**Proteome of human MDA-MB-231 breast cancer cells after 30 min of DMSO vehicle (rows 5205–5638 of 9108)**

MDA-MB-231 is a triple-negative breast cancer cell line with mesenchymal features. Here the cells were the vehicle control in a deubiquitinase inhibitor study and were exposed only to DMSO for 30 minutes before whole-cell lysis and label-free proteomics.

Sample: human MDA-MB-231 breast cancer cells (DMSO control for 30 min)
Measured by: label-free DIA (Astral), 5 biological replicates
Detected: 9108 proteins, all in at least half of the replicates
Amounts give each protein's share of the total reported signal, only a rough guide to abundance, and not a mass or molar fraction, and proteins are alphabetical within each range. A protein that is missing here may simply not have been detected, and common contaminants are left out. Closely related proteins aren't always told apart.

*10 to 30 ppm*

ATG2B
ATRAID
CBX8
CDH1
CDR2L
CINP
COG1
CXorf38
DVL1
ENOSF1
GALNT3
GM2A
GPATCH4
IFT22
IFT81
KCTD9
KDELR1
MEN1
MLKL
NFATC2
NME3
NPEPL1
NSMCE1
OSBPL11
OSMR
PARS2
PDF
PIK3R1
PSMG4
RABEPK
RABL3
RASSF7
RCOR3
RND3
RPP25L
SDE2
SFXN2
SIRT6
SRFBP1
STAU2
TNC
TNK1
TRIM24
TUFT1
WDFY3

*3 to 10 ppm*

ABCC4
ABHD6
ACOT4
ACSF3
ACSS3
ACTR8
ADGRF5
AGAP3
AHDC1
AKTIP
ALDH1L1
ALG13
ALKBH4
AMDHD2
AMFR
ANAPC5
ANK2
ANK3
ANKRD52
ANKZF1
ANTXR1
AP3M2
AP5S1
AP5Z1
APOL3
AREG
ARHGAP10
ARL2BP
ARMC8
AS3MT
ASPM
ATG12
ATG13
ATL1
ATPAF1
AURKAIP1
BBX
BCS1L
BIRC5
BLM
BLOC1S3
BLOC1S4
BNIP2
BRCA1
BUD23
C2CD5
C6orf47
CAB39L
CAMSAP1
CARNMT1
CBLL1
CBR4
CCDC59
CCDC85C
CCDC88A
CCDC91
CDC20
CDC6
CDCA2
CDK11B
CDK16
CDK17
CDK5RAP1
CEMIP2
CENPK
CEP131
CERS6
CHAF1A
CHKA
CHM
CIZ1
CLMN
CNOT10
CNOT11
CNOT6
COA1
COIL
COL2A1
COLGALT2
CPVL
CSF2RA
CXADR
CYB5R4
CYTH3
DALRD3
DCAF6
DCAKD
DDA1
DDX19B
DDX49
DENND2B
DENND6A
DKK1
DUS3L
DUSP4
EDEM1
EDEM3
EEFSEC
EFNB2
EHHADH
EHMT2
EOGT
EPHX4
ERBB2
ERCC4
ERF
EXT1
EXT2
F11R
F8A1
FAM111B
FAM83G
FAM8A1
FARP1
FBXO21
FBXO44
FCF1
FEZ2
FHL1
FILIP1L
FMC1
FOSL2
FOXJ3
FOXK2
GAB2
GABARAP
GAN
GEMIN8
GLRX2
GLT8D1
GMEB1
GMNN
GOLGA1
GPAT4
GPATCH3
GPN3
GPR89A/GPR89B
GPS2
GPSM1
GPX7
GRB10
GTF2A2
GTF3C2
HAUS5
HAX1
HDAC3
HELZ2
HERC5
HMOX1
HPS3
HRH1
HUS1
IFT172
IFT46
IMPA2
INPP5F
INPP5K
INTS1
INTS12
INTS2
INTS6
ITPR2
ITPRIP
KAT6A
KDM5C
KIF1C
KNL1
KNOP1
LAMC2
LARP1B
LATS1
LDAF1
LGALSL
LGR4
LIX1L
LLGL2
LPIN3
LRCH4
LRIF1
LRRC20
LRRC57
LUM
MAFF
MAMLD1
MAPK9
MED12
MED21
MED24
MED6
MFN1
MIF4GD
MLLT1
MLST8
MMTAG2
MOB2
MOCS3
MPV17
MRPL34
MRTFB
MSI2
MT-ND4
MTAP
MTFR1L
MTMR14
MTSS2
MUL1
MYCBP2
MYO5A
MZT1
NAA30
NARS2
NAV1
NAXD
NBR1
NCOA4
NDFIP2
NFAT5
NFATC2IP
NFXL1
NFYC
NHSL3
NKAP
NOCT
NPAT
NSMCE2
NUDT14
NUDT16L1
NVL
OAS2
ODF2
OIP5
OPHN1
ORAI1
OSTM1
PAK1IP1
PARP2
PCF11
PDK3
PECR
PEX3
PHRF1
PIMREG
PIP5K1C
PLA2G15
PLEKHF2
PLK1
PLPP3
PMEPA1
PMM1
POLE2
POLR3F
POLR3K
POLRMT
PORCN
POU2F1
PPP2R3A
PPP2R5A
PRKD2
PRMT7
PROCR
PRPF18
PRR11
PTS
RAB29
RAB3D
RAD1
RAPGEF6
RCSD1
RDH13
RETREG2
RIOK2
RIPK2
RMC1
RNASET2
ROR1
RPIA
RPUSD3
RTKN
RTL8B
SAP130
SBNO1
SC5D
SCRN3
SETD2
SGCB
SH3BP5L
SHARPIN
SIN3B
SIRT1
SIRT2
SIRT5
SLC1A4
SLC25A40
SLC27A5
SLC37A4
SLC41A3
SLC67A1
SLC7A2
SLC7A6
SLC9A1
SLMAP
SLX9
SMAD4
SMAP2
SMC6
SMPD1
SMTN
SNX11
SPIRE1
SRSF8
SSBP4
SSH1
ST7
STARD4
STK32C
SURF1
SYNRG
TAF4
TAF5
TBP
TCF25
TCP11L1
TCP11L2
TDRKH
TERF2
TIA1
TIMM21
TIPIN
TK2
TMCC3
TMEM131
TMEM161B
TMEM164
TMEM181
TMEM19
TMEM223
TMOD2
TMPPE
TMT1A
TNRC6B
TP53I3
TRAF1
TRAFD1
TRAPPC2/TRAPPC2B
TRIM4
TRIT1
TRMT10A
TSPYL5
TTC39C
TTI1
TTK
TTPAL
TYSND1
UBALD1
UBAP1
UBE2F
UBTD1
UIMC1
ULBP2
UNC119B
UPF3A
UPRT
USE1
USF1
USP36
USP40
VANGL1
VEZF1
VPS39
VRK2
WDCP
WDR59
WIPF1
WRAP53
XXYLT1
YAE1
ZC3H13
ZDHHC20
ZER1
ZFAND5
ZFYVE26
ZMYND11
ZNF24
ZNF318
ZNF330
ZNF512
ZNG1B
ZNHIT6
ZYG11B